**ACTR3B, Actin related protein 3B, Equus caballus**

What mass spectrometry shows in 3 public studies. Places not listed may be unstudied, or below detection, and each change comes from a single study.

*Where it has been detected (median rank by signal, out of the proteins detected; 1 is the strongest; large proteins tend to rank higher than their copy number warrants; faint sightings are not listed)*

* left atrium | rank 1800 of 3100 (1 study)
* superficial digital flexor tendon | rank 2300 of 4600 (1 study)
* common digital extensor tendon | rank 2100 of 3800 (1 study)
* right atrium | rank 1900 of 3000 (1 study)
* deep digital flexor tendon | rank 2300 of 3900 (1 study)
* left ventricle | rank 2400 of 3600 (2 studies, 1600 to 3200)